# VIT_13s0067g00270, 60S acidic ribosomal protein P0 in Vitis vinifera

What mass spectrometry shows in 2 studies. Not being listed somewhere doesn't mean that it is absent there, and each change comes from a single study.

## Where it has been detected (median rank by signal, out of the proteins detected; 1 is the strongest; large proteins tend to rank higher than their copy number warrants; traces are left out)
- berry mesocarp  no. 170 of 1400 (1 study)
- young leaf (Vitis vinifera with Grapevine red blotch virus)  no. 300 of 2400 (1 study)
- young leaf  no. 340 of 2400 (1 study)
- leaf petiole  no. 430 of 3900 (1 study)
- leaf petiole (Vitis vinifera with Grapevine red blotch virus)  no. 560 of 4000 (1 study)
- leaf  no. 590 of 2900 (1 study)
- leaf (Vitis vinifera with Grapevine red blotch virus)  no. 610 of 3000 (1 study)

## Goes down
- veraison vs pre-veraison, in berry mesocarp of Niagara Rosada grapevine: 1.5-fold (n=3)
- post-veraison vs pre-veraison, in berry mesocarp of Niagara Rosada grapevine: 2.6-fold (n=3)
- post-veraison vs veraison, in berry mesocarp of Niagara Rosada grapevine: 1.7-fold (n=3)